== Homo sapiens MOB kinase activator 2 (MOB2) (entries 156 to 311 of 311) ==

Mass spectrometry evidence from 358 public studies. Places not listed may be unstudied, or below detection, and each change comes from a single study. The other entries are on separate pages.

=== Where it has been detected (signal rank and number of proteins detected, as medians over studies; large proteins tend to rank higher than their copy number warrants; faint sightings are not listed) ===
iPSC-derived macrophages: rank 4000 of 7200 (2 studies, 2300 to 5700)
CA1 region of hippocampus: rank 3400 of 5300 (1 study)
NCI-H292 cells: rank 3600 of 6000 (1 study)
double-positive cells: rank 3600 of 5800 (1 study)
perirhinal cortex: rank 3300 of 4900 (1 study)
colorectal cancer organoids: rank 3800 of 6200 (1 study)
midbrain organoids: rank 3800 of 6300 (1 study)
dermal microvascular endothelial cells: rank 3800 of 6500 (1 study)
SNU-C5 cells: rank 4300 of 8000 (1 study)
mammary xenograft tumor (Homo sapiens with Mus musculus): rank 4300 of 8100 (1 study)
MDA-MB-231 cells: rank 4000 of 6800 (8 studies, middle half 3700 to 4500)
HaCaT cells (Homo sapiens with Human alphaherpesvirus 1): rank 3700 of 5800 (1 study)
MV4-11 cells: rank 4400 of 8400 (2 studies, 4000 to 4800)
neurons: rank 3700 of 5800 (1 study)
glioblastoma cells: rank 4500 of 8700 (2 studies, 4200 to 4800)
Jurkat cells: rank 4200 of 7500 (7 studies, 1900 to 5400)
DLD-1 cells: rank 4600 of 8900 (3 studies, 4500 to 5800)
HEK293T cells: rank 4200 of 7400 (9 studies, middle half 3700 to 4200)
LNCaP cells: rank 3900 of 6400 (2 studies)
liver: rank 3800 of 6100 (3 studies, 3000 to 4000)
giant cell tumor of bone cells: rank 4100 of 7000 (1 study)
A549-ACE2 cells (Homo sapiens with Severe acute respiratory syndrome coronavirus 2): rank 3900 of 6300 (1 study)
LNCaP AI cells: rank 4100 of 6700 (1 study)
pancreatic tumor: rank 4500 of 8200 (2 studies, 4300 to 4700)
iPSC-derived neuronal cells: rank 4400 of 7600 (1 study)
colon organoids: rank 4300 of 7500 (1 study)
valve interstitial cells: rank 4400 of 7600 (1 study)
THP-1 cells: rank 4100 of 6600 (2 studies)
fibroblasts (Homo sapiens with Murine respirovirus): rank 4300 of 7300 (1 study)
OECM-1 cells: rank 4100 of 6700 (1 study)
cervical squamous cell carcinoma cells: rank 4000 of 6300 (1 study)
GP2d cells: rank 4200 of 6700 (1 study)
induced pluripotent stem cells: rank 4500 of 7800 (6 studies, 4200 to 6500)
tumor: rank 4000 of 6200 (1 study)
embryonic stem cells: rank 4900 of 9000 (3 studies, 4000 to 6400)
iPSC-derived astrocytes: rank 4300 of 6900 (3 studies, 2700 to 4400)
ARPE-19 cells: rank 4200 of 6600 (2 studies, 3100 to 5300)
Calu-3 cells (Homo sapiens with Severe acute respiratory syndrome coronavirus 2): rank 4500 of 7400 (1 study)
embryoid bodies: rank 4900 of 9000 (1 study)
pancreatic islets: rank 4300 of 6900 (1 study)
bone marrow mesenchymal stromal cells: rank 4000 of 5800 (1 study)
HT-1080 cells: rank 4700 of 8200 (3 studies, 3200 to 5000)
LS180 cells: rank 5400 of 11000 (1 study)
synovial fibroblasts: rank 4000 of 6000 (1 study)
HepG2 cells: rank 4700 of 7900 (8 studies, middle half 4100 to 5200)
MCF-7 cells: rank 4600 of 7800 (7 studies, 3400 to 5100)
MM.1S cells: rank 4400 of 7000 (3 studies, 3600 to 4500)
A549-ACE2 cells: rank 4200 of 6300 (1 study)
blastocyst: rank 4000 of 5800 (1 study)
H1299 cells: rank 4600 of 7500 (2 studies, 4000 to 5200)
SW480 cells: rank 4700 of 7900 (5 studies, 3400 to 4900)
HEK293 cells: rank 4700 of 7700 (17 studies, middle half 3700 to 5100)
cultured cancer cells: rank 4900 of 8300 (1 study)
K029A cells: rank 4200 of 6300 (1 study)
trophectoderm-like cells: rank 5000 of 8600 (1 study)
HEK293 Flp-In cells: rank 4900 of 8400 (1 study)
foreskin fibroblasts: rank 5100 of 9000 (1 study)
iPSC-derived cardiac cells: rank 4500 of 6800 (1 study)
SKOV3-IP1 cells: rank 4300 of 6300 (1 study)
renal proximal tubular epithelial cells (Homo sapiens with BK polyomavirus): rank 4300 of 6400 (1 study)
fibroblasts: rank 4700 of 7500 (2 studies, 4400 to 5000)
NCI-H660 cells: rank 5300 of 9500 (1 study)
Flp-In 293 cells: rank 4800 of 7700 (1 study)
renal proximal tubular epithelial cells: rank 4400 of 6400 (1 study)
BT-549 cells: rank 4600 of 7000 (1 study)
cancer cell lines: rank 4500 of 6600 (1 study)
TT cells: rank 5000 of 8100 (1 study)
ovarian tumor: rank 4700 of 7300 (3 studies, 4300 to 5100)
mesangial cells: rank 4600 of 6800 (1 study)
jejunal enteroids: rank 4500 of 6700 (1 study)
MDA-MB-468 cells: rank 5800 of 11000 (1 study)
pancreatic neuroendocrine neoplasm: rank 4600 of 7000 (1 study)
A549-hACE2 cells (Homo sapiens with Severe acute respiratory syndrome coronavirus 2): rank 4500 of 6700 (1 study)
LPS141 cells: rank 4500 of 6600 (1 study)
A549-hACE2 cells: rank 4600 of 6700 (1 study)
OCI-Ly1 cells: rank 4900 of 7900 (1 study)
HFFF-TERT fibroblasts (Homo sapiens with Human betaherpesvirus 5): rank 4900 of 7800 (1 study)
HAP1 cells: rank 4800 of 7600 (5 studies, 3700 to 5100)
MCF10A cells: rank 4800 of 7400 (3 studies, 4500 to 4800)
Huh7 cells (Homo sapiens with SARS coronavirus): rank 4500 of 6500 (1 study)
osteosarcoma cells: rank 4700 of 7100 (1 study)
HCT116 cells: rank 5300 of 8700 (5 studies, 3600 to 6800)
WM239A cells: rank 4800 of 7200 (1 study)
T47D cells: rank 4700 of 6900 (1 study)
T-REx-293 cells: rank 5400 of 8900 (1 study)
LP-1 cells: rank 5100 of 8100 (1 study)
kidney tubulointerstitium: rank 4700 of 6800 (1 study)
OPM-2 cells: rank 5200 of 8100 (1 study)
metastatic pancreatic ductal adenocarcinoma tumor: rank 4800 of 7000 (1 study)
iPSC-derived cardiomyocytes: rank 5400 of 8800 (2 studies, 3900 to 6900)
H441 cells: rank 5100 of 7700 (2 studies, 5100 to 5200)
osteoblasts: rank 4900 of 7100 (1 study)
SK-MEL-28 cells: rank 6100 of 11000 (1 study)
A-498 cells: rank 5000 of 7400 (1 study)
Huh7 cells: rank 5800 of 9800 (3 studies, 3600 to 5900)
hTERT RPE-1 cells: rank 5300 of 7800 (2 studies, 4700 to 5800)
HMC3 cells: rank 5400 of 8200 (1 study)
Flp-In T-REx 293 cells: rank 5500 of 8300 (1 study)
MIA PaCa-2 cells: rank 5700 of 8600 (1 study)

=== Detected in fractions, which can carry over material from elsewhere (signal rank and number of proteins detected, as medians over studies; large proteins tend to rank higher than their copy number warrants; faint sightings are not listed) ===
IMR-90 cells, soluble fraction: rank 1900 of 7100 (1 study)
glioblastoma cells, mitochondria-associated membranes: rank 2200 of 7500 (1 study)

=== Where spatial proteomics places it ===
cytosol: HEK293 cells, iNeurons, iPSC-CMs

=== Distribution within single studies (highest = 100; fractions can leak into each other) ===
COR-L24 cells 100, TT cells 50, KYSE-270 cells 29, SU.86.86 cells 23
SNU-387 cells 100, Hep3B cells 80, HuH-6 cells 71, HLE cells 65, down to Huh7 cells 44
SK-MEL-147 cells 100, SK-MEL-2 cells 77, BLM cells 63, NCI-H1975 cells 56, down to NCI-H2030 cells 16
PH5CH-LTm cells 100, SNU-387 cells 89, PH5CM-LTb1 cells 88, Hep3B cells 72, down to Huh7 cells 40

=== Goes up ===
NS1 G184R vs NS1 G184 virus (dsRNA-binding mutant, F103/M106 background) — human A549 cells — quantified only in dsRBD mutant FM G184R (n=6)
cortical organoids (IDMA medium) vs undifferentiated iPSCs — 10-week cortical organoids differentiated from human induced pluripotent stem cells vs human induced pluripotent stem cells (UCLiOO017-A-1 line) — 2.2-fold (n=3)
covalent PIN1 inhibitor CL41 vs DMSO — cultured human cells — 1.4-fold (n=2)
14 days of differentiation (PBS) vs undifferentiated — human neural stem cells differentiated in culture for 14 days vs human neural stem cells in culture — 1.9-fold (n=3)
orthochromatic stage vs polychromatophilic stage — FACS-sorted erythroid cells from in vitro differentiation of human CD34+ hematopoietic stem and progenitor cells — 1.6-fold (n=4)
hypoxia (1% O2, 1 week) vs normoxia (21% O2) — human HEK293 wild-type cells — 2.1-fold (n=3)
PHD2 and GSTP1 double knockout vs control — human HT29 colorectal cancer cells — 1.7-fold (n=3)
Ngn2-induced neurons (18 days) vs hiPSCs — human hiPSC-derived Ngn2-induced neurons vs human hiPSCs — 1.9-fold (n=2)
day 6 vs day 0 of neuronal differentiation — H9 human embryonic stem cells differentiating into induced neurons by NGN2 induction — 1.5-fold (n=2)
day 8 vs day 0 of neuronal differentiation — H9 human embryonic stem cells differentiating into induced neurons by NGN2 induction — 1.5-fold (n=2)
day 10 vs day 0 of neuronal differentiation — H9 human embryonic stem cells differentiating into induced neurons by NGN2 induction — 1.7-fold (n=2)
day 12 vs day 0 of neuronal differentiation — H9 human embryonic stem cells differentiating into induced neurons by NGN2 induction — 2-fold (n=2)
day 7 of neuronal induction vs undifferentiated iPSCs — human iPSC-derived cells carrying doxycycline-inducible NGN2, cultured feeder-free — 2.9-fold (n=3)
day 14 of neuronal induction vs undifferentiated iPSCs — human iPSC-derived cells carrying doxycycline-inducible NGN2, cultured feeder-free — 3.3-fold (n=3)
day 3 of neuronal differentiation vs undifferentiated iPSCs — human KOLF2.1J iPSCs differentiated into neurons in culture — 1.5-fold (n=5)
day 7 of neuronal differentiation vs undifferentiated iPSCs — human KOLF2.1J iPSCs differentiated into neurons in culture — 2.3-fold (n=5)
day 10 of neuronal differentiation vs undifferentiated iPSCs — human KOLF2.1J iPSCs differentiated into neurons in culture — 2.3-fold (n=5)
day 14 of neuronal differentiation vs undifferentiated iPSCs — human KOLF2.1J iPSCs differentiated into neurons in culture — 3.3-fold (n=5); this study has 2 more such comparisons
apical-out suspension culture vs Matrigel culture, both in differentiation medium for 6 days — human jejunal enteroids derived from adult stem cells — 2.7-fold (n=4)
imatinib-resistant ImR vs parental K562, both drug-free — human K562 chronic myeloid leukemia cells and their imatinib-resistant derivative ImR — 1.6-fold (n=4)
palbociclib (7 days) vs DMSO, in serum-containing medium — human MDA-MB-231 breast cancer cells — 1.4-fold (n=2)
BCL2 inhibitor (72 h) vs DMSO — human high-grade serous ovarian cancer cells — 1.7-fold (n=3)
MEK inhibitor (72 h) vs DMSO — human high-grade serous ovarian cancer cells — 1.7-fold (n=3)
SW620 vs SW480 cells — human SW620 colorectal adenocarcinoma cells vs human SW480 colorectal adenocarcinoma cells — 1.3-fold (n=3)
Semliki Forest virus infection vs mock — human THP-1 cells — 1.6-fold (n=4)
PMA-differentiated M0 macrophages vs undifferentiated THP-1 monocytes — PMA-differentiated human THP-1 macrophages vs human THP-1 cells — 1.6-fold (n=3)
TA shRNA knockdown vs no knockdown, both with doxycycline for 9 days — human WaGa Merkel cell carcinoma cells — 1.5-fold (n=3)

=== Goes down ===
22Rv1 prostate cancer cells vs benign RWPE-1 cells, both in MEM — human 22Rv1 prostate cancer cells vs human RWPE-1 benign prostate epithelial cells — 2.2-fold (n=3)
EBV infection (2 days) vs uninfected — primary B cells isolated from human peripheral blood and cultured — 1.5-fold (n=3)
EBV infection (4 days) vs uninfected — primary B cells isolated from human peripheral blood and cultured — 2-fold (n=3)
EBV infection (7 days) vs uninfected — primary B cells isolated from human peripheral blood and cultured — 2-fold (n=3)
EBV infection (14 days) vs uninfected — primary B cells isolated from human peripheral blood and cultured — 2.1-fold (n=3)
EBV infection (28 days) vs uninfected — primary B cells isolated from human peripheral blood and cultured — 2-fold (n=3)
triple-negative breast tumor vs matched adjacent non-tumor tissue — surgically resected breast tissue from patients with triple-negative breast cancer — 1.5-fold (n=9)
iPSC 201B7 vs parental dermal fibroblasts — human induced pluripotent stem cells 201B7 vs human dermal fibroblasts HDF1388 in culture — 2.3-fold (n=3)
lesional psoriasis skin vs healthy control skin — laser-microdissected inner epidermis (excluding stratum corneum) of human skin biopsies — 1.5-fold (n=8)
day 11 of differentiation vs day 0 iPSCs — human Ff-I01 iPSCs differentiated into hepatocyte-like cells in 2D culture — 1.6-fold (n=3)
day 13 of differentiation vs day 0 iPSCs — human Ff-I01 iPSCs differentiated into hepatocyte-like cells in 2D culture — 1.8-fold (n=3)
day 17 of differentiation vs day 0 iPSCs — human Ff-I01 iPSCs differentiated into hepatocyte-like cells in 2D culture — 2.3-fold (n=2)
lymphocyte-rich hepatocellular carcinoma vs adjacent normal tissue — formalin-fixed paraffin-embedded liver tissue from patients with hepatocellular carcinoma — 2.6-fold (n=13)
LNCaP prostate cancer cells vs benign RWPE-1 cells, both in MEM — human LNCaP prostate cancer cells vs human RWPE-1 benign prostate epithelial cells — 2.3-fold (n=3)
IGF1 supplementation vs none, day 5 of differentiation — primary human myotubes differentiated in culture from skeletal muscle myoblasts in serum-free medium — 1.9-fold (n=4)
temozolomide for 6 days vs untreated — human U251 glioblastoma cells under continuous temozolomide treatment — 4.9-fold (n=5)

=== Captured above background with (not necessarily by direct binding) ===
IL-12alpha co-IP vs empty vector, both UV-irradiated — co-immunoprecipitates from transfected human cells — 7.6-fold (n=3)
IL-23alpha co-IP vs empty vector, both UV-irradiated — co-immunoprecipitates from transfected human cells — 6.7-fold (n=3)
PSMA4-BirA* pull-down vs BirA* alone — streptavidin pull-downs from human HEK293T (Flp-In T-REx 293) cells with tetracycline-induced expression of the biotin ligase BirA*, grown with biotin — 2.6-fold (n=4)
PSMC2-BirA* pull-down vs BirA* alone — streptavidin pull-downs from human HEK293T (Flp-In T-REx 293) cells with tetracycline-induced expression of the biotin ligase BirA*, grown with biotin — 4.8-fold (n=4)

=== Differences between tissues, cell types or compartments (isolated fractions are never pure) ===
nucleus vs cytosol, resting cells — Homo sapiens CD4+ T cells — 3.4-fold lower (n=3)
membrane/organelle fraction vs cytosol, resting cells — Homo sapiens CD4+ T cells — 3.1-fold lower (n=3)
HT-29 cells vs iPSCs — Homo sapiens — 1.7-fold higher (n=3)